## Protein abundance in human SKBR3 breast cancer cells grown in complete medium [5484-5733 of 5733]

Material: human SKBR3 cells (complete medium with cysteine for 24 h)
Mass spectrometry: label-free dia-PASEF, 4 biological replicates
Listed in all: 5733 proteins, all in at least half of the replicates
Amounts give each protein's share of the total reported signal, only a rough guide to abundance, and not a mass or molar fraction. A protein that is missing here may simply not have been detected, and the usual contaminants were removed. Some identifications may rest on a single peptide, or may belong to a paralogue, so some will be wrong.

| rank | gene | name | amount (ppm) | seen in |
| --- | --- | --- | --- | --- |
| 5484 | FBXL19 | F-box/LRR-repeat protein 19 | 3.6 | 3/4 |
| 5485 | MED12 | Mediator of RNA polymerase II transcription subunit 12 | 3.6 | 3/4 |
| 5486 | MAGED1 | Melanoma-associated antigen D1 | 3.5 | 3/4 |
| 5487 | LGALS8 | Galectin-8 | 3.5 | 2/4 |
| 5488 | ALDH3B1/ALDH3B2 | Aldehyde dehydrogenase family 3 member B1 | 3.5 | 4/4 |
| 5489 | TOGARAM1 | TOG array regulator of axonemal microtubules protein 1 | 3.5 | 3/4 |
| 5490 | POLK | DNA polymerase kappa | 3.5 | 4/4 |
| 5491 | TDRKH | Tudor and KH domain-containing protein | 3.5 | 2/4 |
| 5492 | PLEKHN1 | Pleckstrin homology domain-containing family N member 1 | 3.5 | 4/4 |
| 5493 | NEK4 | Serine/threonine-protein kinase Nek4 | 3.5 | 4/4 |
| 5494 | CASP4 | Caspase-4 | 3.5 | 3/4 |
| 5495 | SLC30A7 | Zinc transporter 7 | 3.5 | 4/4 |
| 5496 | TAF1 | Transcription initiation factor TFIID subunit 1 | 3.5 | 3/4 |
| 5497 | MSL2 | E3 ubiquitin-protein ligase MSL2 | 3.5 | 3/4 |
| 5498 | RAB20 | Ras-related protein Rab-20 | 3.5 | 4/4 |
| 5499 | FBXL18 | F-box/LRR-repeat protein 18 | 3.5 | 4/4 |
| 5500 | L1RE1 | LINE-1 retrotransposable element ORF1 protein | 3.5 | 2/4 |
| 5501 | ITGA2 | Integrin alpha-2 | 3.5 | 2/4 |
| 5502 | NUB1 | NEDD8 ultimate buster 1 | 3.5 | 4/4 |
| 5503 | AGTRAP | Type-1 angiotensin II receptor-associated protein | 3.4 | 2/4 |
| 5504 | ASCC1 | Activating signal cointegrator 1 complex subunit 1 | 3.4 | 3/4 |
| 5505 | SNX30 | Sorting nexin-30 | 3.4 | 4/4 |
| 5506 | PANK1 | Pantothenate kinase 1 | 3.4 | 3/4 |
| 5507 | ACSS3 | Acyl-CoA synthetase short-chain family member 3, mitochondrial | 3.4 | 4/4 |
| 5508 | PRR14 | Proline-rich protein 14 | 3.4 | 4/4 |
| 5509 | CCDC149 | Coiled-coil domain-containing protein 149 | 3.4 | 2/4 |
| 5510 | INTS4 | Integrator complex subunit 4 | 3.4 | 4/4 |
| 5511 | PRKAB2 | 5'-AMP-activated protein kinase subunit beta-2 | 3.4 | 3/4 |
| 5512 | LDHAL6B | L-lactate dehydrogenase A-like 6B | 3.4 | 2/4 |
| 5513 | TMPPE | Transmembrane protein with metallophosphoesterase domain | 3.3 | 2/4 |
| 5514 | SMURF1 | E3 ubiquitin-protein ligase SMURF1 | 3.3 | 2/4 |
| 5515 | ICOSLG | ICOS ligand | 3.3 | 3/4 |
| 5516 | TRIB3 | Tribbles homolog 3 | 3.3 | 3/4 |
| 5517 | EMC9 | ER membrane protein complex subunit 9 | 3.3 | 3/4 |
| 5518 | SBF2 | Myotubularin-related protein 13 | 3.3 | 4/4 |
| 5519 | TNS1 | Tensin-1 | 3.3 | 4/4 |
| 5520 | MMP24OS | Protein MMP24OS | 3.3 | 4/4 |
| 5521 | GTPBP10 | GTP-binding protein 10 | 3.3 | 3/4 |
| 5522 | FKBP8 | Peptidyl-prolyl cis-trans isomerase FKBP8 | 3.2 | 2/4 |
| 5523 | CDK7 | Cyclin-dependent kinase 7 | 3.2 | 3/4 |
| 5524 | MT1X | Metallothionein-1X | 3.2 | 4/4 |
| 5525 | FLYWCH1 | FLYWCH-type zinc finger-containing protein 1 | 3.2 | 3/4 |
| 5526 | DNAJC24 | DnaJ homolog subfamily C member 24 | 3.2 | 4/4 |
| 5527 | ADGRL1 | Adhesion G protein-coupled receptor L1 | 3.2 | 4/4 |
| 5528 | MOCS2 | Molybdopterin synthase catalytic subunit | 3.2 | 2/4 |
| 5529 | WDR41 | WD repeat-containing protein 41 | 3.2 | 4/4 |
| 5530 | BLOC1S6 | Biogenesis of lysosome-related organelles complex 1 subunit 6 | 3.2 | 3/4 |
| 5531 | MPG | DNA-3-methyladenine glycosylase | 3.2 | 2/4 |
| 5532 | HOMEZ | Homeobox and leucine zipper protein Homez | 3.1 | 2/4 |
| 5533 | TXNDC15 | Thioredoxin domain-containing protein 15 | 3.1 | 2/4 |
| 5534 | ARL2 | ADP-ribosylation factor-like protein 2 | 3.1 | 2/4 |
| 5535 | IRAK1 | Interleukin-1 receptor-associated kinase 1 | 3.1 | 4/4 |
| 5536 | TMEM14C | Transmembrane protein 14C | 3.1 | 4/4 |
| 5537 | FAM169A | Soluble lamin-associated protein of 75 kDa | 3.1 | 2/4 |
| 5538 | ELP3 | Elongator complex protein 3 | 3.1 | 2/4 |
| 5539 | ICE2 | Little elongation complex subunit 2 | 3.1 | 2/4 |
| 5540 | SNX24 | Sorting nexin-24 | 3.1 | 4/4 |
| 5541 | KRCC1 | Lysine-rich coiled-coil protein 1 | 3.1 | 4/4 |
| 5542 | GPR108 | Protein GPR108 | 3.1 | 3/4 |
| 5543 | PTRH2 | Peptidyl-tRNA hydrolase 2, mitochondrial | 3 | 3/4 |
| 5544 | THAP11 | THAP domain-containing protein 11 | 3 | 3/4 |
| 5545 | AP4E1 | AP-4 complex subunit epsilon-1 | 3 | 3/4 |
| 5546 | ZSCAN26 | Zinc finger and SCAN domain-containing protein 26 | 3 | 4/4 |
| 5547 | FNDC3B | Fibronectin type III domain-containing protein 3B | 3 | 3/4 |
| 5548 | C8orf82 | UPF0598 protein C8orf82 | 3 | 3/4 |
| 5549 | CSRP2 | Cysteine and glycine-rich protein 2 | 3 | 4/4 |
| 5550 | GTF3C5 | General transcription factor 3C polypeptide 5 | 3 | 2/4 |
| 5551 | ATAT1 | Alpha-tubulin N-acetyltransferase 1 | 3 | 4/4 |
| 5552 | RAD52 | DNA repair protein RAD52 homolog | 3 | 4/4 |
| 5553 | MINDY1 | Ubiquitin carboxyl-terminal hydrolase MINDY-1 | 3 | 2/4 |
| 5554 | KDSR | 3-ketodihydrosphingosine reductase | 3 | 4/4 |
| 5555 | LCLAT1 | Lysocardiolipin acyltransferase 1 | 3 | 2/4 |
| 5556 | KIAA2013 | Uncharacterized protein KIAA2013 | 3 | 3/4 |
| 5557 | TMEM41B | Transmembrane protein 41B | 3 | 4/4 |
| 5558 | RAP2A | Ras-related protein Rap-2a | 2.9 | 4/4 |
| 5559 | CRELD1 | Protein disulfide isomerase CRELD1 | 2.9 | 4/4 |
| 5560 | CLN3 | Battenin | 2.9 | 3/4 |
| 5561 | HSD17B4 | Peroxisomal multifunctional enzyme type 2 | 2.9 | 4/4 |
| 5562 | SPATS2L | SPATS2-like protein | 2.9 | 2/4 |
| 5563 | CHKA | Choline kinase alpha | 2.9 | 2/4 |
| 5564 | DMAC1 | Distal membrane-arm assembly complex protein 1 | 2.8 | 2/4 |
| 5565 | ADPGK | ADP-dependent glucokinase | 2.8 | 2/4 |
| 5566 | TSC1 | Hamartin | 2.8 | 2/4 |
| 5567 | PEX11B | Peroxisomal membrane protein 11B | 2.8 | 3/4 |
| 5568 | MUC5B | Mucin-5B | 2.8 | 4/4 |
| 5569 | NUP37 | Nucleoporin Nup37 | 2.8 | 4/4 |
| 5570 | CDC42EP3 | Cdc42 effector protein 3 | 2.8 | 2/4 |
| 5571 | PPCDC | Phosphopantothenoylcysteine decarboxylase | 2.7 | 3/4 |
| 5572 | MTR | Methionine synthase | 2.7 | 4/4 |
| 5573 | TTC38 | Tetratricopeptide repeat protein 38 | 2.7 | 3/4 |
| 5574 | NFYA | Nuclear transcription factor Y subunit alpha | 2.7 | 2/4 |
| 5575 | FCHSD1 | F-BAR and double SH3 domains protein 1 | 2.7 | 3/4 |
| 5576 | SYS1 | Protein SYS1 homolog | 2.7 | 2/4 |
| 5577 | QTRT2 | Queuine tRNA-ribosyltransferase accessory subunit 2 | 2.7 | 3/4 |
| 5578 | TRAF3IP1 | TRAF3-interacting protein 1 | 2.7 | 2/4 |
| 5579 | BDP1 | Transcription factor TFIIIB component B'' homolog | 2.6 | 4/4 |
| 5580 | ARHGAP11A | Rho GTPase-activating protein 11A | 2.6 | 4/4 |
| 5581 | CYFIP2 | Cytoplasmic FMR1-interacting protein 2 | 2.6 | 2/4 |
| 5582 | AKTIP | AKT-interacting protein | 2.6 | 4/4 |
| 5583 | TROAP | Tastin | 2.6 | 3/4 |
| 5584 | KHNYN | Protein KHNYN | 2.6 | 3/4 |
| 5585 | TTC5 | Tetratricopeptide repeat protein 5 | 2.6 | 2/4 |
| 5586 | COA5 | Cytochrome c oxidase assembly factor 5 | 2.6 | 2/4 |
| 5587 | OXSM | 3-oxoacyl-[acyl-carrier-protein] synthase, mitochondrial | 2.6 | 2/4 |
| 5588 | TBC1D1 | TBC1 domain family member 1 | 2.6 | 2/4 |
| 5589 | NDUFA11 | NADH dehydrogenase [ubiquinone] 1 alpha subcomplex subunit 11 | 2.6 | 3/4 |
| 5590 | VPS33A | Vacuolar protein sorting-associated protein 33A | 2.6 | 2/4 |
| 5591 | PHF20 | PHD finger protein 20 | 2.6 | 4/4 |
| 5592 | HYLS1 | Centriolar and ciliogenesis-associated protein HYLS1 | 2.6 | 3/4 |
| 5593 | ARL15 | ADP-ribosylation factor-like protein 15 | 2.6 | 4/4 |
| 5594 | SYT7 | Synaptotagmin-7 | 2.5 | 2/4 |
| 5595 | RFC3 | Replication factor C subunit 3 | 2.5 | 4/4 |
| 5596 | ANKS6 | Ankyrin repeat and SAM domain-containing protein 6 | 2.5 | 3/4 |
| 5597 | RNF6 | E3 ubiquitin-protein ligase RNF6 | 2.5 | 3/4 |
| 5598 | TRABD | TraB domain-containing protein | 2.5 | 4/4 |
| 5599 | ENPP1 | Ectonucleotide pyrophosphatase/phosphodiesterase family member 1 | 2.5 | 2/4 |
| 5600 | MYO9A | Unconventional myosin-IXa | 2.5 | 4/4 |
| 5601 | ATG4A | Cysteine protease ATG4A | 2.5 | 3/4 |
| 5602 | CNOT9 | CCR4-NOT transcription complex subunit 9 | 2.5 | 2/4 |
| 5603 | RPS6KC1 | Ribosomal protein S6 kinase delta-1 | 2.5 | 2/4 |
| 5604 | TTC19 | Tetratricopeptide repeat protein 19, mitochondrial | 2.5 | 2/4 |
| 5605 | PRKACB | cAMP-dependent protein kinase catalytic subunit beta | 2.5 | 3/4 |
| 5606 | PRDM2 | PR domain zinc finger protein 2 | 2.5 | 4/4 |
| 5607 | RAD9A | Cell cycle checkpoint control protein RAD9A | 2.4 | 4/4 |
| 5608 | LMAN2L | VIP36-like protein | 2.4 | 2/4 |
| 5609 | UBP1 | Upstream-binding protein 1 | 2.4 | 2/4 |
| 5610 | LYSMD3 | LysM and putative peptidoglycan-binding domain-containing protein 3 | 2.4 | 2/4 |
| 5611 | DENND10P1/DENND10 | Putative DENN domain-containing protein 10 B | 2.4 | 3/4 |
| 5612 | TRAJ1 | T cell receptor alpha joining 1 (non-functional) | 2.4 | 2/4 |
| 5613 | ZBTB14 | Zinc finger and BTB domain-containing protein 14 | 2.4 | 2/4 |
| 5614 | FOXO3 | Forkhead box protein O3 | 2.4 | 3/4 |
| 5615 | DST | Dystonin | 2.4 | 2/4 |
| 5616 | RHOT1 | Mitochondrial Rho GTPase 1 | 2.3 | 3/4 |
| 5617 | LMF2 | Lipase maturation factor 2 | 2.3 | 4/4 |
| 5618 | GPCPD1 | Glycerophosphocholine phosphodiesterase GPCPD1 | 2.3 | 3/4 |
| 5619 | ARAP1 | Arf-GAP with Rho-GAP domain, ANK repeat and PH domain-containing protein 1 | 2.3 | 3/4 |
| 5620 | ENPP7 | Ectonucleotide pyrophosphatase/phosphodiesterase family member 7 | 2.3 | 4/4 |
| 5621 | CRYBG2 | Beta/gamma crystallin domain-containing protein 2 | 2.3 | 2/4 |
| 5622 | POLD4 | DNA polymerase delta subunit 4 | 2.3 | 4/4 |
| 5623 | CCNT2 | Cyclin-T2 | 2.3 | 4/4 |
| 5624 | GGT6 | Glutathione hydrolase 6 | 2.2 | 3/4 |
| 5625 | MYOM1 | Myomesin-1 | 2.2 | 2/4 |
| 5626 | CENPK | Centromere protein K | 2.2 | 4/4 |
| 5627 | CORO7 | Coronin-7 | 2.2 | 2/4 |
| 5628 | TOR2A | Torsin-2A | 2.2 | 3/4 |
| 5629 | MED19 | Mediator of RNA polymerase II transcription subunit 19 | 2.2 | 2/4 |
| 5630 | CCDC71 | Coiled-coil domain-containing protein 71 | 2.2 | 2/4 |
| 5631 | PRIM2 | DNA primase large subunit | 2.2 | 2/4 |
| 5632 | TBC1D9 | TBC1 domain family member 9 | 2.2 | 3/4 |
| 5633 | ATP8A1 | Phospholipid-transporting ATPase IA | 2.2 | 4/4 |
| 5634 | VPS53 | Vacuolar protein sorting-associated protein 53 homolog | 2.1 | 3/4 |
| 5635 | BARD1 | BRCA1-associated RING domain protein 1 | 2.1 | 2/4 |
| 5636 | TFB1M | Dimethyladenosine transferase 1, mitochondrial | 2.1 | 3/4 |
| 5637 | ADIPOR1 | Adiponectin receptor protein 1 | 2.1 | 2/4 |
| 5638 | RIPOR3 | RIPOR family member 3 | 2.1 | 2/4 |
| 5639 | DENND11 | DENN domain-containing protein 11 | 2.1 | 2/4 |
| 5640 | LRIG1 | Leucine-rich repeats and immunoglobulin-like domains protein 1 | 2.1 | 3/4 |
| 5641 | MAP9 | Microtubule-associated protein 9 | 2 | 2/4 |
| 5642 | ZNF688 | Zinc finger protein 688 | 2 | 2/4 |
| 5643 | NCCRP1 | F-box only protein 50 | 2 | 2/4 |
| 5644 | ATG4B | Cysteine protease ATG4B | 2 | 2/4 |
| 5645 | BICRA | BRD4-interacting chromatin-remodeling complex-associated protein | 2 | 3/4 |
| 5646 | DHX32 | Putative pre-mRNA-splicing factor ATP-dependent RNA helicase DHX32 | 2 | 3/4 |
| 5647 | IFRD1 | Interferon-related developmental regulator 1 | 2 | 2/4 |
| 5648 | WDFY1 | WD repeat and FYVE domain-containing protein 1 | 1.9 | 2/4 |
| 5649 | WDR45B | WD repeat domain phosphoinositide-interacting protein 3 | 1.9 | 2/4 |
| 5650 | HIVEP1 | Zinc finger protein 40 | 1.9 | 3/4 |
| 5651 | TMPRSS13 | Transmembrane protease serine 13 | 1.9 | 3/4 |
| 5652 | SLC25A4 | ADP/ATP translocase 1 | 1.9 | 2/4 |
| 5653 | C1GALT1 | Glycoprotein-N-acetylgalactosamine 3-beta-galactosyltransferase 1 | 1.9 | 2/4 |
| 5654 | TAP2 | Antigen peptide transporter 2 | 1.9 | 2/4 |
| 5655 | DBF4 | Protein DBF4 homolog A | 1.8 | 2/4 |
| 5656 | JADE3 | Protein Jade-3 | 1.8 | 2/4 |
| 5657 | RPF1 | Ribosome production factor 1 | 1.8 | 2/4 |
| 5658 | PRKD2 | Serine/threonine-protein kinase D2 | 1.8 | 3/4 |
| 5659 | VPS33B | Vacuolar protein sorting-associated protein 33B | 1.8 | 2/4 |
| 5660 | ANXA8/ANXA8L1 | Annexin A8 | 1.8 | 3/4 |
| 5661 | ZNF691 | Zinc finger protein 691 | 1.7 | 4/4 |
| 5662 | HEATR6 | HEAT repeat-containing protein 6 | 1.7 | 3/4 |
| 5663 | NQO2 | Ribosyldihydronicotinamide dehydrogenase [quinone] | 1.7 | 2/4 |
| 5664 | CSNK1G2 | Casein kinase I isoform gamma-2 | 1.7 | 2/4 |
| 5665 | KITLG | Kit ligand | 1.7 | 2/4 |
| 5666 | LRRC15 | Leucine-rich repeat-containing protein 15 | 1.6 | 2/4 |
| 5667 | MAP6 | Microtubule-associated protein 6 | 1.6 | 4/4 |
| 5668 | CNOT7 | CCR4-NOT transcription complex subunit 7 | 1.6 | 2/4 |
| 5669 | TSEN2 | tRNA-splicing endonuclease subunit Sen2 | 1.6 | 2/4 |
| 5670 | MRPS21 | Small ribosomal subunit protein bS21m | 1.6 | 2/4 |
| 5671 | NAT1 | Arylamine N-acetyltransferase 1 | 1.6 | 2/4 |
| 5672 | CNOT6L | CCR4-NOT transcription complex subunit 6-like | 1.6 | 3/4 |
| 5673 | C2orf72 | Uncharacterized protein C2orf72 | 1.6 | 2/4 |
| 5674 | HSPA13 | Heat shock 70 kDa protein 13 | 1.6 | 2/4 |
| 5675 | MED6 | Mediator of RNA polymerase II transcription subunit 6 | 1.6 | 2/4 |
| 5676 | SIX4 | Homeobox protein SIX4 | 1.5 | 2/4 |
| 5677 | SLC20A2 | Sodium-dependent phosphate transporter 2 | 1.5 | 2/4 |
| 5678 | UBXN2B | UBX domain-containing protein 2B | 1.5 | 2/4 |
| 5679 | ALG8 | Dolichyl pyrophosphate Glc1Man9GlcNAc2 alpha-1,3-glucosyltransferase | 1.5 | 2/4 |
| 5680 | ZNF395 | Zinc finger protein 395 | 1.5 | 3/4 |
| 5681 | DPAGT1 | UDP-N-acetylglucosamine--dolichyl-phosphate N-acetylglucosaminephosphotransferase | 1.5 | 2/4 |
| 5682 | AFMID | Kynurenine formamidase | 1.5 | 2/4 |
| 5683 | ACTR10 | Actin-related protein 10 | 1.5 | 3/4 |
| 5684 | TMEM167A | Protein kish-A | 1.4 | 2/4 |
| 5685 | SCEL | Sciellin | 1.4 | 2/4 |
| 5686 | PRDM10 | PR domain zinc finger protein 10 | 1.4 | 2/4 |
| 5687 | TOR1B | Torsin-1B | 1.4 | 2/4 |
| 5688 | HARS2 | Histidine--tRNA ligase, mitochondrial | 1.3 | 2/4 |
| 5689 | KANSL1 | KAT8 regulatory NSL complex subunit 1 | 1.3 | 2/4 |
| 5690 | KCNN4 | Intermediate conductance calcium-activated potassium channel protein 4 | 1.3 | 2/4 |
| 5691 | PCNX3 | Pecanex-like protein 3 | 1.3 | 2/4 |
| 5692 | ANKRD16 | Ankyrin repeat domain-containing protein 16 | 1.3 | 2/4 |
| 5693 | KDM4B | Lysine-specific demethylase 4B | 1.3 | 2/4 |
| 5694 | CALB2 | Calretinin | 1.2 | 2/4 |
| 5695 | SYDE2 | Rho GTPase-activating protein SYDE2 | 1.2 | 2/4 |
| 5696 | IRF2 | Interferon regulatory factor 2 | 1.2 | 2/4 |
| 5697 | ZNF282 | Zinc finger protein 282 | 1.2 | 2/4 |
| 5698 | DVL1 | Segment polarity protein dishevelled homolog DVL-1 | 1.2 | 3/4 |
| 5699 | AP4S1 | AP-4 complex subunit sigma-1 | 1.2 | 2/4 |
| 5700 | ZWILCH | Protein zwilch homolog | 1.1 | 2/4 |
| 5701 | NDUFAF5 | Arginine-hydroxylase NDUFAF5, mitochondrial | 1.1 | 2/4 |
| 5702 | PTCD1 | Pentatricopeptide repeat-containing protein 1, mitochondrial | 1.1 | 2/4 |
| 5703 | TSPAN15 | Tetraspanin-15 | 1.1 | 2/4 |
| 5704 | IMPA1 | Inositol monophosphatase 1 | 1.1 | 2/4 |
| 5705 | MVD | Diphosphomevalonate decarboxylase | 1.1 | 2/4 |
| 5706 | COMMD4 | COMM domain-containing protein 4 | 1.1 | 2/4 |
| 5707 | OCIAD2 | OCIA domain-containing protein 2 | 1 | 2/4 |
| 5708 | TCAF1 | TRPM8 channel-associated factor 1 | 1 | 3/4 |
| 5709 | FAM20B | Glycosaminoglycan xylosylkinase | 1 | 2/4 |
| 5710 | BCKDK | Branched-chain alpha-ketoacid dehydrogenase kinase | 1 | 2/4 |
| 5711 | APBB2 | Amyloid beta precursor protein binding family B member 2 | 0.98 | 2/4 |
| 5712 | RAB6D/RAB6C | Ras-related protein Rab-6D | 0.97 | 2/4 |
| 5713 | ATP2B4 | Plasma membrane calcium-transporting ATPase 4 | 0.94 | 2/4 |
| 5714 | UEVLD | Ubiquitin-conjugating enzyme E2 variant 3 | 0.93 | 2/4 |
| 5715 | PI4K2B | Phosphatidylinositol 4-kinase type 2-beta | 0.93 | 2/4 |
| 5716 | P4HTM | Transmembrane prolyl 4-hydroxylase | 0.87 | 2/4 |
| 5717 | GALNS | N-acetylgalactosamine-6-sulfatase | 0.86 | 2/4 |
| 5718 | RHBDD2 | Rhomboid domain-containing protein 2 | 0.86 | 2/4 |
| 5719 | ORC5 | Origin recognition complex subunit 5 | 0.84 | 3/4 |
| 5720 | FNDC3A | Fibronectin type-III domain-containing protein 3A | 0.82 | 2/4 |
| 5721 | URGCP | Up-regulator of cell proliferation | 0.68 | 2/4 |
| 5722 | TAF13 | Transcription initiation factor TFIID subunit 13 | 0.68 | 2/4 |
| 5723 | ANKRD52 | Serine/threonine-protein phosphatase 6 regulatory ankyrin repeat subunit C | 0.65 | 2/4 |
| 5724 | BLTP2 | Bridge-like lipid transfer protein family member 2 | 0.56 | 2/4 |
| 5725 | DTWD1 | tRNA-uridine aminocarboxypropyltransferase 1 | 0.55 | 2/4 |
| 5726 | GSTCD | Glutathione S-transferase C-terminal domain-containing protein | 0.49 | 2/4 |
| 5727 | KAT14 | Cysteine-rich protein 2-binding protein | 0.49 | 2/4 |
| 5728 | URB2 | Unhealthy ribosome biogenesis protein 2 homolog | 0.48 | 2/4 |
| 5729 | MAN1B1 | Endoplasmic reticulum mannosyl-oligosaccharide 1,2-alpha-mannosidase | 0.45 | 2/4 |
| 5730 | ZNRF1 | E3 ubiquitin-protein ligase ZNRF1 | 0.39 | 2/4 |
| 5731 | INTS11 | Integrator complex subunit 11 | 0.27 | 2/4 |
| 5732 | FHL3 | Four and a half LIM domains protein 3 | 0.22 | 2/4 |
| 5733 | FOCAD | Focadhesin | 0.15 | 2/4 |